Equus caballus Myotrophin (MTPN) [A0A3Q2I4Z5]

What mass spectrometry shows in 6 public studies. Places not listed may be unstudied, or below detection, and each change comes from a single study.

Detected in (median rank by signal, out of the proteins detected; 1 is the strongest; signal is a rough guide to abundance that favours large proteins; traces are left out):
  deep digital flexor tendon [#720 of 3900 (1 study)]
  myofibroblasts [#770 of 3200 (1 study)]
  superficial digital flexor tendon [#1100 of 4600 (1 study)]
  common digital extensor tendon [#1100 of 3800 (1 study)]
  right atrium [#1300 of 3900 (2 studies, 1100 to 1500)]
  left atrium [#1200 of 3100 (3 studies, 1100 to 1700)]
  right ventricle [#1600 of 4600 (1 study)]
  left ventricle [#1400 of 3600 (2 studies, 1100 to 1800)]
  articular cartilage [#1700 of 3000 (1 study)]

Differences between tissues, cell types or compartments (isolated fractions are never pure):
  deep digital flexor tendon vs common digital extensor tendon [Equus caballus]: 1.8-fold higher (n=19)